== CZH18ORF25 (RNF111_N domain-containing protein), Gallus gallus ==

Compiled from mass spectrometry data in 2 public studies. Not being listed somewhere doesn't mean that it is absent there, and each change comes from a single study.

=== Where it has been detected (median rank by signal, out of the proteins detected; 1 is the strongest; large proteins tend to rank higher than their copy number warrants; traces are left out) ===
  midbrain  no. 3200 of 5800 (1 study)

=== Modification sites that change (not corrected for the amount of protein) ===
  S146+S148+S150 phosphorylation (A0A1D5PPP4): chicken embryos (blastoderm); cold storage at 16 °C for 1 day vs fresh: 1.6× lower (n=3)
  S146+S148+S150 phosphorylation (A0A1D5PPP4): chicken embryos (blastoderm); diapause (cold storage at 16 °C for about a week) vs fresh: 1.6× lower (n=3)
  S148 phosphorylation (A0A1D5PPP4): chicken embryos (blastoderm); diapause (cold storage at 16 °C for about a week) vs fresh: 1.5× lower (n=3)
  S148+S150 phosphorylation (A0A1D5PPP4): chicken embryos (blastoderm); cold storage at 16 °C for 1 day vs fresh: 1.8× lower (n=3)
  S148+S150 phosphorylation (A0A1D5PPP4): chicken embryos (blastoderm); diapause (cold storage at 16 °C for about a week) vs fresh: 2.8× lower (n=3)
  S148+S150 phosphorylation (A0A1D5PPP4): chicken embryos (blastoderm); 4 h incubation at 37.8 °C vs diapause: 1.6× higher (n=3)
  S69+S70 phosphorylation (A0A1D5PPP4): chicken embryos (blastoderm); cold storage at 16 °C for 1 day vs fresh: 1.6× higher (n=3)
  S79 phosphorylation (A0A1D5PPP4): chicken embryos (blastoderm); diapause (cold storage at 16 °C for about a week) vs fresh: 2× lower (n=3)
  S79 phosphorylation (A0A1D5PPP4): chicken embryos (blastoderm); 4 h incubation at 37.8 °C vs diapause: 1.3× higher (n=3)